== Pkdcc – Extracellular tyrosine-protein kinase PKDCC in Mus musculus ==

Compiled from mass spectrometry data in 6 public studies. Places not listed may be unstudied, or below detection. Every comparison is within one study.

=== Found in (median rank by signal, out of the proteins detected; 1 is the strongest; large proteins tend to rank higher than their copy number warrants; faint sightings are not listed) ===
- amniotic fluid; #230 of 530 (1 study)
- pancreatic islets; #3000 of 8400 (3 studies, 2900 to 3100)

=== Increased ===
- Compound 27 Elovl1 inhibitor (7 days) vs vehicle, in membrane fraction of bone marrow cells from INR leukemic mice co-cultured with bone marrow endothelial cells: 2.2-fold (n=3)

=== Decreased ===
- VLK (Pkdcc) knockout vs control, both Y/A/C-treated, in conditioned medium of primary hepatocytes from adult mice reprogrammed in culture: quantified only in control (n=3)